Title: BCL-xL immunoprecipitation from uninfected human red blood cells compared with a beads-only control

BCL-xL (encoded by BCL2L1) is an anti-apoptotic BCL-2 family protein that is also present in mature human red blood cells, and parasites such as Plasmodium falciparum may depend on it during infection. Uninfected human red blood cells were exposed to DMSO vehicle, lysed and depleted of haemoglobin. The extracts were then immunoprecipitated with an anti-BCL-xL antibody on protein A magnetic beads. Proteins binding specifically to BCL-xL were distinguished by comparison with extracts incubated with beads carrying no antibody.

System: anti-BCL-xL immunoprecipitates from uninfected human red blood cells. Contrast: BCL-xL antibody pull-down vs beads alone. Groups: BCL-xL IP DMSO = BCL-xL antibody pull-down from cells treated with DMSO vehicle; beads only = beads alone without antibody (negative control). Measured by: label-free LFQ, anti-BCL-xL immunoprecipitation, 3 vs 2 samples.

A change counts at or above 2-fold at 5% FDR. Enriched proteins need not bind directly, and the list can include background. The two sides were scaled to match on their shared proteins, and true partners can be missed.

Of 44 proteins compared, 1 was enriched.

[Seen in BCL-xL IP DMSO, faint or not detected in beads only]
Gene name	Accession	Protein	Replicates detected
BCL2L1	Q07817	Bcl-2-like protein 1	3/3

The bait itself, BCL-xL (Bcl-2-like protein 1), is detected only in the antibody pull-down and not in the beads-only control, confirming that the immunoprecipitation worked. Red cell extracts give substantial background binding to beads, so partners that appear in the pull-down at low intensity or in only some preparations may not stand out from the control.